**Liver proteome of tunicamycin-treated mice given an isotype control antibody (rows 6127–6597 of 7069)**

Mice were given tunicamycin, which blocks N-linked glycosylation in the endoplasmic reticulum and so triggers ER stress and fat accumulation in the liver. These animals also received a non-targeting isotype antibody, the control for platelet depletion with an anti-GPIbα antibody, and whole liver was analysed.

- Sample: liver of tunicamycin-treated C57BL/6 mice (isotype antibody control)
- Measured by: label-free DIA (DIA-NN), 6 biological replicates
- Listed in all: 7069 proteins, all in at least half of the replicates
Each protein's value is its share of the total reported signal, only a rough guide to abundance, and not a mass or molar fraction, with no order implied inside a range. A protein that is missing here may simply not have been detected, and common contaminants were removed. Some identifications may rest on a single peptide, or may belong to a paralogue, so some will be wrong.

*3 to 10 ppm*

| gene | protein |
| --- | --- |
| Aagab | Alpha- and gamma-adaptin-binding protein p34 |
| Abca3 | Phospholipid-transporting ATPase ABCA3 |
| Abcb1a | ATP-dependent translocase ABCB1 |
| Abcc9 | ATP-binding cassette sub-family C member 9 |
| Abcd4 | Lysosomal cobalamin transporter ABCD4 |
| Abhd18 | Protein ABHD18 |
| Abhd2 | Monoacylglycerol lipase ABHD2 |
| Abraxas1 | BRCA1-A complex subunit Abraxas 1 |
| Acsm2 | Acyl-coenzyme A synthetase ACSM2, mitochondrial |
| Actn2 | Alpha-actinin-2 |
| Actr5 | Actin-related protein 5 |
| Actr8 | Actin-related protein 8 |
| Adam17 | Disintegrin and metalloproteinase domain-containing protein 17 |
| Adarb1 | Double-stranded RNA-specific editase 1 |
| Aff4 | AF4/FMR2 family member 4 |
| Aida | Axin interactor, dorsalization-associated protein |
| Ak1 | Adenylate kinase isoenzyme 1 |
| Aktip | AKT-interacting protein |
| Alg6 | Dolichyl pyrophosphate Man9GlcNAc2 alpha-1,3-glucosyltransferase |
| Alox5ap | Arachidonate 5-lipoxygenase-activating protein |
| Anapc10 | Anaphase-promoting complex subunit 10 |
| Anapc16 | Anaphase-promoting complex subunit 16 |
| Ankib1 | Ankyrin repeat and IBR domain-containing protein 1 |
| Ankmy2 | Ankyrin repeat and MYND domain-containing protein 2 |
| Ankrd27 | Ankyrin repeat domain-containing protein 27 |
| Antkmt | Adenine nucleotide translocase lysine N-methyltransferase |
| Anxa13 | Annexin A13 |
| Ap4b1 | AP-4 complex subunit beta-1 |
| Ap4e1 | AP-4 complex subunit epsilon-1 |
| Ap5b1 | AP-5 complex subunit beta-1 |
| Ap5z1 | AP-5 complex subunit zeta-1 |
| Aplf | Aprataxin and PNK-like factor |
| Aptx | Aprataxin |
| Arb2a | Cotranscriptional regulator ARB2A |
| Arf2 | ADP-ribosylation factor 2 |
| Arhgap11a | Rho GTPase-activating protein 11A |
| Arhgap31 | Rho GTPase-activating protein 31 |
| Arhgap6 | Rho GTPase-activating protein 6 |
| Ark2n | Protein ARK2N |
| Arl4a | ADP-ribosylation factor-like protein 4A |
| Arnt | Aryl hydrocarbon receptor nuclear translocator |
| Asb13 | Ankyrin repeat and SOCS box protein 13 |
| Asf1a | Histone chaperone ASF1A |
| Atf2 | Cyclic AMP-dependent transcription factor ATF-2 |
| Atf7ip | Activating transcription factor 7-interacting protein 1 |
| Atg4a | Cysteine protease ATG4A |
| Atp13a3 | Polyamine-transporting ATPase 13A3 |
| Atp2a3 | Sarcoplasmic/endoplasmic reticulum calcium ATPase 3 |
| Atr | Serine/threonine-protein kinase ATR |
| Atrn | Attractin |
| Azi2 | 5-azacytidine-induced protein 2 |
| Bcam | Basal cell adhesion molecule |
| Bcl7b | B-cell CLL/lymphoma 7 protein family member B |
| Blzf1 | Golgin-45 |
| Bnip2 | BCL2/adenovirus E1B 19 kDa protein-interacting protein 2 |
| Bnip3 | BCL2/adenovirus E1B 19 kDa protein-interacting protein 3 |
| Braf | Serine/threonine-protein kinase B-raf |
| Btk | Tyrosine-protein kinase BTK |
| C1qtnf4 | Complement C1q tumor necrosis factor-related protein 4 |
| C2 | Complement C2 |
| Caap1 | Caspase activity and apoptosis inhibitor 1 |
| Camsap1 | Calmodulin-regulated spectrin-associated protein 1 |
| Camsap2 | Calmodulin-regulated spectrin-associated protein 2 |
| Cand2 | Cullin-associated NEDD8-dissociated protein 2 |
| Card10 | Caspase recruitment domain-containing protein 10 |
| Caskin2 | Caskin-2 |
| Casp1 | Caspase-1 |
| Ccm2 | Cerebral cavernous malformations protein 2 homolog |
| Ccndbp1 | Cyclin-D1-binding protein 1 |
| Cd84 | SLAM family member 5 |
| Cdc26 | Anaphase-promoting complex subunit CDC26 |
| Cdk17 | Cyclin-dependent kinase 17 |
| Cdk5rap1 | Mitochondrial tRNA methylthiotransferase CDK5RAP1 |
| Celsr1 | Cadherin EGF LAG seven-pass G-type receptor 1 |
| Cers6 | Ceramide synthase 6 |
| Cfap298 | Cilia- and flagella-associated protein 298 |
| Cfap418 | Cilia- and flagella-associated protein 418 |
| Cfp | Properdin |
| Chrac1 | Chromatin accessibility complex protein 1 |
| Cic | Protein capicua homolog |
| Clec2d | C-type lectin domain family 2 member D |
| Clk3 | Dual specificity protein kinase CLK3 |
| Clock | Circadian locomoter output cycles protein kaput |
| Cmss1 | Protein CMSS1 |
| Cmtm8 | CKLF-like MARVEL transmembrane domain-containing protein 8 |
| Cox18 | Cytochrome c oxidase assembly protein COX18, mitochondrial |
| Cox7a1 | Cytochrome c oxidase subunit 7A1, mitochondrial |
| Cpe | Carboxypeptidase E |
| Cptp | Ceramide-1-phosphate transfer protein |
| Ctnna2 | Catenin alpha-2 |
| Custos | Protein CUSTOS |
| Cxcl12 | Stromal cell-derived factor 1 |
| Cyb561d2 | Transmembrane reductase CYB561D2 |
| Ddhd1 | Phospholipase DDHD1 |
| Ddx55 | ATP-dependent RNA helicase DDX55 |
| Dgcr8 | Microprocessor complex subunit DGCR8 |
| Dgkz | Diacylglycerol kinase zeta |
| Dhx32 | Putative pre-mRNA-splicing factor ATP-dependent RNA helicase DHX32 |
| Dhx33 | ATP-dependent RNA helicase DHX33 |
| Dhx57 | Putative ATP-dependent RNA helicase DHX57 |
| Dmac1 | Distal membrane-arm assembly complex protein 1 |
| Dmac2 | Distal membrane-arm assembly complex protein 2 |
| Dnaja4 | DnaJ homolog subfamily A member 4 |
| Dnajc12 | DnaJ homolog subfamily C member 12 |
| Dnajc16 | DnaJ homolog subfamily C member 16 |
| Dnajc30 | DnaJ homolog subfamily C member 30, mitochondrial |
| Dock8 | Dedicator of cytokinesis protein 8 |
| Dok1 | Docking protein 1 |
| Dpf2 | Zinc finger protein ubi-d4 |
| Dtnb | Dystrobrevin beta |
| Dusp12 | Dual specificity protein phosphatase 12 |
| Dvl3 | Segment polarity protein dishevelled homolog DVL-3 |
| Ear2/Ear1 | Eosinophil cationic protein 2 |
| Edem2 | ER degradation-enhancing alpha-mannosidase-like protein 2 |
| Efemp1 | EGF-containing fibulin-like extracellular matrix protein 1 |
| Efnb1 | Ephrin-B1 |
| Ehbp1 | EH domain-binding protein 1 |
| Eif2ak3 | Eukaryotic translation initiation factor 2-alpha kinase 3 |
| Elane | Neutrophil elastase |
| Ell | RNA polymerase II elongation factor ELL |
| Elmo1 | Engulfment and cell motility protein 1 |
| Elovl6 | Very long chain fatty acid elongase 6 |
| Enpp6 | Glycerophosphocholine cholinephosphodiesterase ENPP6 |
| Eola1 | Protein EOLA1 |
| Ep400 | E1A-binding protein p400 |
| Ephb4 | Ephrin type-B receptor 4 |
| Epn3 | Epsin-3 |
| Espl1 | Separin |
| Etv6 | Transcription factor ETV6 |
| Exosc3 | Exosome complex component RRP40 |
| Extl2 | Exostosin-like 2 |
| Eya3 | Protein phosphatase EYA3 |
| F8a1 | 40-kDa huntingtin-associated protein |
| Fads3 | Fatty acid desaturase 3 |
| Fam219b | Protein FAM219B |
| Fam76b | Protein FAM76B |
| Fas | Tumor necrosis factor receptor superfamily member 6 |
| Fbxo21 | F-box only protein 21 |
| Fbxo38 | F-box only protein 38 |
| Fbxo5 | F-box only protein 5 |
| Fchsd2 | F-BAR and double SH3 domains protein 2 |
| Fer | Tyrosine-protein kinase Fer |
| Ferry3 | FERRY endosomal RAB5 effector complex subunit 3 |
| Flcn | Folliculin |
| Fnip1 | Folliculin-interacting protein 1 |
| Fpgt | Fucose-1-phosphate guanylyltransferase |
| Fundc1 | FUN14 domain-containing protein 1 |
| Gab1 | GRB2-associated-binding protein 1 |
| Gemin6 | Gem-associated protein 6 |
| Gfra1 | GDNF family receptor alpha-1 |
| Gga3 | ADP-ribosylation factor-binding protein GGA3 |
| Ggt5 | Glutathione hydrolase 5 proenzyme |
| Gkap1 | G kinase-anchoring protein 1 |
| Glipr2 | Golgi-associated plant pathogenesis-related protein 1 |
| Glt1d1 | Glycosyltransferase 1 domain-containing protein 1 |
| Gmip | GEM-interacting protein |
| Gng11 | Guanine nucleotide-binding protein G(I)/G(S)/G(O) subunit gamma-11 |
| Golm1 | Golgi membrane protein 1 |
| Gpihbp1 | Glycosylphosphatidylinositol-anchored high density lipoprotein-binding protein 1 |
| Gpr107 | Protein GPR107 |
| Gpr180 | Integral membrane protein GPR180 |
| Gpr39 | G-protein coupled receptor 39 |
| Grpel2 | GrpE protein homolog 2, mitochondrial |
| Gtf2a2 | Transcription initiation factor IIA subunit 2 |
| Gtf2h1 | General transcription factor IIH subunit 1 |
| Gtpbp10 | GTP-binding protein 10 |
| Gtpbp3 | 5-taurinomethyluridine-[tRNA] synthase subunit GTPB3, mitochondrial |
| H2-Aa | H-2 class II histocompatibility antigen, A-B alpha chain |
| Haus1 | HAUS augmin-like complex subunit 1 |
| Haus7 | HAUS augmin-like complex subunit 7 |
| Hdac5 | Histone deacetylase 5 |
| Hddc2 | 5'-deoxynucleotidase HDDC2 |
| Herpud2 | Homocysteine-responsive endoplasmic reticulum-resident ubiquitin-like domain member 2 protein |
| Hira | Protein HIRA |
| Homer3/Homer2/Homer1 | Homer protein homolog 3 |
| Hspbap1 | HSPB1-associated protein 1 |
| Hycc2 | Hyccin 2 |
| Icam2 | Intercellular adhesion molecule 2 |
| Ifit2 | Interferon-induced protein with tetratricopeptide repeats 2 |
| Iftap | Intraflagellar transport-associated protein |
| Ipo13 | Importin-13 |
| Iqcb1 | IQ calmodulin-binding motif-containing protein 1 |
| Irf9 | Interferon regulatory factor 9 |
| Irs1 | Insulin receptor substrate 1 |
| Isg20l2 | Interferon-stimulated 20 kDa exonuclease-like 2 |
| Itgam | Integrin alpha-M |
| Jmjd8 | JmjC domain-containing protein 8 |
| Jund | Transcription factor JunD |
| Kank3 | KN motif and ankyrin repeat domain-containing protein 3 |
| Kct2 | Keratinocyte-associated transmembrane protein 2 |
| Kctd10 | BTB/POZ domain-containing adapter for CUL3-mediated RhoA degradation protein 3 |
| Kctd21 | BTB/POZ domain-containing protein KCTD21 |
| Kiaa0319l | Dyslexia-associated protein KIAA0319-like protein |
| Kif3b | Kinesin-like protein KIF3B |
| Kifbp | KIF-binding protein |
| Kin | DNA/RNA-binding protein KIN17 |
| Klf13 | Krueppel-like factor 13 |
| Klhdc10 | Kelch domain-containing protein 10 |
| Klhdc2 | Kelch domain-containing protein 2 |
| Kri1 | Protein KRI1 homolog |
| Kxd1 | KxDL motif-containing protein 1 |
| Lacc1 | Purine nucleoside phosphorylase LACC1 |
| Lamb1 | Laminin subunit beta-1 |
| Lats1 | Serine/threonine-protein kinase LATS1 |
| Leng8 | Leukocyte receptor cluster member 8 homolog |
| Lipc | Hepatic triacylglycerol lipase |
| Llgl1 | Lethal(2) giant larvae protein homolog 1 |
| Lmcd1 | LIM and cysteine-rich domains protein 1 |
| Lpcat1 | Lysophosphatidylcholine acyltransferase 1 |
| Lpl | Lipoprotein lipase |
| Lrch1 | Leucine-rich repeat and calponin homology domain-containing protein 1 |
| Lrrc28 | Leucine-rich repeat-containing protein 28 |
| Lyrm9 | LYR motif-containing protein 9 |
| Lysmd3 | LysM and putative peptidoglycan-binding domain-containing protein 3 |
| Lyz1 | Lysozyme C-1 |
| Lztr1 | Leucine-zipper-like transcriptional regulator 1 |
| Magix | PDZ domain-containing protein MAGIX |
| Manbal | Protein MANBAL |
| Manea | Glycoprotein endo-alpha-1,2-mannosidase |
| Map2k5 | Dual specificity mitogen-activated protein kinase kinase 5 |
| Map3k2 | Mitogen-activated protein kinase kinase kinase 2 |
| Map4k3 | Mitogen-activated protein kinase kinase kinase kinase 3 |
| Mau2 | MAU2 chromatid cohesion factor homolog |
| Mblac1 | Metallo-beta-lactamase domain-containing protein 1 |
| Mbnl1 | Muscleblind-like protein 1 |
| Mcl1 | Induced myeloid leukemia cell differentiation protein Mcl-1 homolog |
| Mcm3ap | Germinal-center associated nuclear protein |
| Med18 | Mediator of RNA polymerase II transcription subunit 18 |
| Med20 | Mediator of RNA polymerase II transcription subunit 20 |
| Med23 | Mediator of RNA polymerase II transcription subunit 23 |
| Med24 | Mediator of RNA polymerase II transcription subunit 24 |
| Med27 | Mediator of RNA polymerase II transcription subunit 27 |
| Mef2a/Mef2d | Myocyte-specific enhancer factor 2A |
| Mettl15 | 12S rRNA N(4)-cytidine methyltransferase METTL15 |
| Mettl6 | tRNA N(3)-cytidine methyltransferase METTL6 |
| Mfge8 | Lactadherin |
| Mfsd8 | Major facilitator superfamily domain-containing protein 8 |
| Mgmt | Methylated-DNA--protein-cysteine methyltransferase |
| Mgrn1 | E3 ubiquitin-protein ligase MGRN1 |
| Micall2 | MICAL-like protein 2 |
| Mid1ip1 | Mid1-interacting protein 1 |
| Mlh1 | DNA mismatch repair protein Mlh1 |
| Mmp9 | Matrix metalloproteinase-9 |
| Morc3 | MORC family CW-type zinc finger protein 3 |
| Mpeg1 | Macrophage-expressed gene 1 protein |
| Mprip | Myosin phosphatase Rho-interacting protein |
| Mpzl2 | Myelin protein zero-like protein 2 |
| Mrm2 | rRNA methyltransferase 2, mitochondrial |
| Myo19 | Unconventional myosin-XIX |
| Myo5b | Unconventional myosin-Vb |
| Mzt2 | Mitotic-spindle organizing protein 2 |
| Naa80 | N-alpha-acetyltransferase 80 |
| Nab1 | NGFI-A-binding protein 1 |
| Naip2 | Baculoviral IAP repeat-containing protein 1b |
| Nav1 | Neuron navigator 1 |
| Nckap1l | Nck-associated protein 1-like |
| Ncoa2 | Nuclear receptor coactivator 2 |
| Neo1 | Neogenin |
| Neu3 | Sialidase-3 |
| Nfatc2ip | NFATC2-interacting protein |
| Nfrkb | Nuclear factor related to kappa-B-binding protein |
| Nid1 | Nidogen-1 |
| Nid2 | Nidogen-2 |
| Nkrf | NF-kappa-B-repressing factor |
| Noc3l | Nucleolar complex protein 3 homolog |
| Nom1 | Nucleolar MIF4G domain-containing protein 1 |
| Nos1ap | Carboxyl-terminal PDZ ligand of neuronal nitric oxide synthase protein |
| Nos3 | Nitric oxide synthase 3 |
| Nphp3 | Nephrocystin-3 |
| Nrf1 | Nuclear respiratory factor 1 |
| Nrn1 | Neuritin |
| Nsrp1 | Nuclear speckle splicing regulatory protein 1 |
| Nsun5 | 28S rRNA (cytosine-C(5))-methyltransferase |
| Nudt22 | Uridine diphosphate glucose pyrophosphatase NUDT22 |
| Nuggc | Nuclear GTPase SLIP-GC |
| Nup188 | Nucleoporin NUP188 |
| Ogfod1 | Prolyl 3-hydroxylase OGFOD1 |
| Ophn1 | Oligophrenin-1 |
| Osgepl1 | tRNA N6-adenosine threonylcarbamoyltransferase, mitochondrial |
| Otud3 | OTU domain-containing protein 3 |
| P01654 | Ig kappa chain V-III region PC 2880/PC 1229 |
| P01750 | Ig heavy chain V region 102 |
| P18525 | Ig heavy chain V region 5-84 |
| Palm | Paralemmin-1 |
| Pam | Peptidyl-glycine alpha-amidating monooxygenase |
| Pan2 | PAN2-PAN3 deadenylation complex catalytic subunit Pan2 |
| Pard3b | Partitioning defective 3 homolog B |
| Parp10 | Protein mono-ADP-ribosyltransferase PARP10 |
| Paxx | Protein PAXX |
| Pcolce | Procollagen C-endopeptidase enhancer 1 |
| Pdpk1 | 3-phosphoinositide-dependent protein kinase 1 |
| Pdpr | Pyruvate dehydrogenase phosphatase regulatory subunit, mitochondrial |
| Pet117 | Protein PET117 homolog, mitochondrial |
| Pi16 | Peptidase inhibitor 16 |
| Pi4k2b | Phosphatidylinositol 4-kinase type 2-beta |
| Pid1 | PTB-containing, cubilin and LRP1-interacting protein |
| Pigb | GPI alpha-1,2-mannosyltransferase 3 |
| Pigo | GPI ethanolamine phosphate transferase 3, catalytic subunit |
| Pigw | Glucosaminyl-phosphatidylinositol-acyltransferase PIGW |
| Pik3ca | Phosphatidylinositol 4,5-bisphosphate 3-kinase catalytic subunit alpha isoform |
| Pip5k1a | Phosphatidylinositol 4-phosphate 5-kinase type-1 alpha |
| Pitpnm2 | Membrane-associated phosphatidylinositol transfer protein 2 |
| Pja1 | E3 ubiquitin-protein ligase Praja-1 |
| Pja2 | E3 ubiquitin-protein ligase Praja-2 |
| Pkp4 | Plakophilin-4 |
| Pld1 | Phospholipase D1 |
| Plekha1 | Pleckstrin homology domain-containing family A member 1 |
| Plekho1 | Pleckstrin homology domain-containing family O member 1 |
| Pllp | Plasmolipin |
| Plxna1 | Plexin-A1 |
| Pnisr | Arginine/serine-rich protein PNISR |
| Pnpla2 | Patatin-like phospholipase domain-containing protein 2 |
| Pogz | Pogo transposable element with ZNF domain |
| Pold2 | DNA polymerase delta subunit 2 |
| Polr1e | DNA-directed RNA polymerase I subunit RPA49 |
| Polr1g | DNA-directed RNA polymerase I subunit RPA34 |
| Polr2j | DNA-directed RNA polymerase II subunit RPB11 |
| Polr2m | DNA-directed RNA polymerase II subunit GRINL1A |
| Polr3b | DNA-directed RNA polymerase III subunit RPC2 |
| Pom121 | Nuclear envelope pore membrane protein POM 121 |
| Postn | Periostin |
| Pphln1 | Periphilin-1 |
| Ppp2r5b | Serine/threonine-protein phosphatase 2A 56 kDa regulatory subunit beta isoform |
| Ppp4r3b | Serine/threonine-protein phosphatase 4 regulatory subunit 3B |
| Ppp6r2 | Serine/threonine-protein phosphatase 6 regulatory subunit 2 |
| Prkcb | Protein kinase C beta type |
| Prkcz | Protein kinase C zeta type |
| Proser2 | Proline and serine-rich protein 2 |
| Ptprg | Receptor-type tyrosine-protein phosphatase gamma |
| Q8BGC1 | UPF0489 protein C5orf22 homolog |
| Q8C3W1 | Uncharacterized protein C1orf198 homolog |
| Q99KU6 | Bombesin receptor-activated protein C6orf89 homolog |
| Q9D7E4 | UPF0449 protein C19orf25 homolog |
| R3hdm2 | R3H domain-containing protein 2 |
| Rab3a | Ras-related protein Rab-3A |
| Rabepk | Rab9 effector protein with kelch motifs |
| Rad51ap1 | RAD51-associated protein 1 |
| Rap2a/Rap2c | Ras-related protein Rap-2a |
| Rapgef2 | Rap guanine nucleotide exchange factor 2 |
| Rapgef5 | Rap guanine nucleotide exchange factor 5 |
| Rassf8 | Ras association domain-containing protein 8 |
| Rbm45 | RNA-binding protein 45 |
| Rc3h1 | Roquin-1 |
| Rcbtb1 | RCC1 and BTB domain-containing protein 1 |
| Rcor1 | REST corepressor 1 |
| Rfc1 | Replication factor C subunit 1 |
| Rgp1 | RAB6A-GEF complex partner protein 2 |
| Rhod | Rho-related GTP-binding protein RhoD |
| Rhpn2 | Rhophilin-2 |
| Riox1 | Ribosomal oxygenase 1 |
| Ripk3 | Receptor-interacting serine/threonine-protein kinase 3 |
| Rnf5 | E3 ubiquitin-protein ligase RNF5 |
| Rreb1 | Ras-responsive element-binding protein 1 |
| Rrp7a | Ribosomal RNA-processing protein 7 homolog A |
| Rrp8 | Ribosomal RNA-processing protein 8 |
| Rsrp1 | Arginine/serine-rich protein 1 |
| Rtf2 | Replication termination factor 2 |
| Rtp3 | Receptor-transporting protein 3 |
| S100a16 | Protein S100-A16 |
| Sacs | Sacsin |
| Samd4a | Protein Smaug homolog 1 |
| Samd4b | Protein Smaug homolog 2 |
| Sash1 | SAM and SH3 domain-containing protein 1 |
| Sde2 | Splicing regulator SDE2 |
| Sema4g | Semaphorin-4G |
| Senp8 | Sentrin-specific protease 8 |
| Septin3 | Neuronal-specific septin-3 |
| Septin6 | Septin-6 |
| Serpinb8 | Serpin B8 |
| Setd7 | Histone-lysine N-methyltransferase SETD7 |
| Sfi1 | Protein SFI1 homolog |
| Sfswap | Splicing factor, suppressor of white-apricot homolog |
| Sgtb | Small glutamine-rich tetratricopeptide repeat-containing protein beta |
| Sh3bp1 | SH3 domain-binding protein 1 |
| Sh3kbp1 | SH3 domain-containing kinase-binding protein 1 |
| Shb | SH2 domain-containing adapter protein B |
| Sidt2 | SID1 transmembrane family member 2 |
| Siglec1 | Sialoadhesin |
| Sike1 | Suppressor of IKBKE 1 |
| Sirt1 | NAD-dependent protein deacetylase sirtuin-1 |
| Slc12a2 | Solute carrier family 12 member 2 |
| Slc17a5 | Sialin |
| Slc19a2 | Thiamine transporter 1 |
| Slc30a1 | Proton-coupled zinc antiporter SLC30A1 |
| Slc41a3 | Solute carrier family 41 member 3 |
| Slc43a1 | Large neutral amino acids transporter small subunit 3 |
| Smarcad1 | SWI/SNF-related matrix-associated actin-dependent regulator of chromatin subfamily A containing DEAD/H box 1 |
| Smarcal1 | SWI/SNF-related matrix-associated actin-dependent regulator of chromatin subfamily A-like protein 1 |
| Smc6 | Structural maintenance of chromosomes protein 6 |
| Smg5 | Nonsense-mediated mRNA decay factor SMG5 |
| Smim14 | Small integral membrane protein 14 |
| Smtn | Smoothelin |
| Smurf2 | E3 ubiquitin-protein ligase SMURF2 |
| Snip1 | Smad nuclear-interacting protein 1 |
| Snx10 | Sorting nexin-10 |
| Snx33 | Sorting nexin-33 |
| Spin1 | Spindlin-1 |
| Spint2 | Kunitz-type protease inhibitor 2 |
| Spns1 | Protein spinster homolog 1 |
| Srd5a3 | Polyprenal reductase |
| Srfbp1 | Serum response factor-binding protein 1 |
| Ssh1 | Protein phosphatase Slingshot homolog 1 |
| Stard13 | StAR-related lipid transfer protein 13 |
| Ston2 | Stonin-2 |
| Syk | Tyrosine-protein kinase SYK |
| Synj2 | Synaptojanin-2 |
| Syt1 | Synaptotagmin-1 |
| Tab2 | TGF-beta-activated kinase 1 and MAP3K7-binding protein 2 |
| Taf9 | Transcription initiation factor TFIID subunit 9 |
| Tasor | Protein TASOR |
| Tbc1d2 | TBC1 domain family member 2A |
| Tbc1d20 | TBC1 domain family member 20 |
| Tbc1d23 | TBC1 domain family member 23 |
| Tbc1d32 | Protein broad-minded |
| Tbxas1 | Thromboxane-A synthase |
| Tcea3 | Transcription elongation factor A protein 3 |
| Tdg | G/T mismatch-specific thymine DNA glycosylase |
| Telo2 | Telomere length regulation protein TEL2 homolog |
| Terf2 | Telomeric repeat-binding factor 2 |
| Terf2ip | Telomeric repeat-binding factor 2-interacting protein 1 |
| Tfe3/Tfeb | Transcription factor E3 |
| Tfeb | Transcription factor EB |
| Tgfb1 | Transforming growth factor beta-1 proprotein |
| Tm6sf2 | Transmembrane 6 superfamily member 2 |
| Tm7sf3 | Transmembrane 7 superfamily member 3 |
| Tma16 | Translation machinery-associated protein 16 |
| Tmem131 | Transmembrane protein 131 |
| Tmem176a | Transmembrane protein 176A |
| Tmem53 | Transmembrane protein 53 |
| Tmem59 | Transmembrane protein 59 |
| Tmub2 | Transmembrane and ubiquitin-like domain-containing protein 2 |
| Trappc10 | Trafficking protein particle complex subunit 10 |
| Trex1 | Three-prime repair exonuclease 1 |
| Trim41 | E3 ubiquitin-protein ligase TRIM41 |
| Tsc1 | Hamartin |
| Tsen2 | tRNA-splicing endonuclease subunit Sen2 |
| Ttc21b | Tetratricopeptide repeat protein 21B |
| Tut4/Tut7 | Terminal uridylyltransferase 4 |
| Twnk | Twinkle mtDNA helicase |
| Txnl4b | Thioredoxin-like protein 4B |
| Uba52 | Ubiquitin-ribosomal protein eL40 fusion protein |
| Ube3b | Ubiquitin-protein ligase E3B |
| Ufsp1 | Ufm1-specific protease 1 |
| Uhrf2 | E3 ubiquitin-protein ligase UHRF2 |
| Uimc1 | BRCA1-A complex subunit RAP80 |
| Upp1 | Uridine phosphorylase 1 |
| Usp34 | Ubiquitin carboxyl-terminal hydrolase 34 |
| Utp11 | Probable U3 small nucleolar RNA-associated protein 11 |
| Utp14a | U3 small nucleolar RNA-associated protein 14 homolog A |
| Utp15 | U3 small nucleolar RNA-associated protein 15 homolog |
| Uxs1 | UDP-glucuronic acid decarboxylase 1 |
| Vamp2 | Vesicle-associated membrane protein 2 |
| Vps54 | Vacuolar protein sorting-associated protein 54 |
| Wac | WW domain-containing adapter protein with coiled-coil |
| Was | Actin nucleation-promoting factor WAS |
| Wdr53 | WD repeat-containing protein 53 |
| Wiz | Protein Wiz |
| Wnk4 | Serine/threonine-protein kinase WNK4 |
| Yipf1 | Protein YIPF1 |
| Yju2 | Splicing factor YJU2 |
| Zc3hc1 | Zinc finger C3HC-type protein 1 |
| Zcchc17 | Zinc finger CCHC domain-containing protein 17 |
| Zftraf1 | Zinc finger TRAF-type-containing protein 1 |
| Zfyve27 | Protrudin |
| Zhx1 | Zinc fingers and homeoboxes protein 1 |
| Znf22 | Zinc finger protein 22 |
| Znf281 | Zinc finger protein 281 |
| Znf787 | Zinc finger protein 787 |
| Znf800 | Zinc finger protein 800 |
| Zscan21/Zfp62 | Zinc finger and SCAN domain-containing protein 21 |
| Zscan26 | Zinc finger and SCAN domain-containing protein 26 |